## SCP domain-containing protein (Dmel\CG42564), Drosophila melanogaster

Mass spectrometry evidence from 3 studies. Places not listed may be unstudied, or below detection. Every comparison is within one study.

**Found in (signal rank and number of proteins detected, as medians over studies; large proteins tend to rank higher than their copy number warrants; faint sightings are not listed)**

- whole body	no. 870 of 4300 (2 studies, 610 to 1100)

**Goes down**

- dissected guts of adult male Drosophila melanogaster | P. entomophila infection (6 h) vs uninfected | 3.9× (n=5)
- dissected guts of adult male Drosophila melanogaster | P. entomophila infection (16 h) vs uninfected | 5.1× (n=5)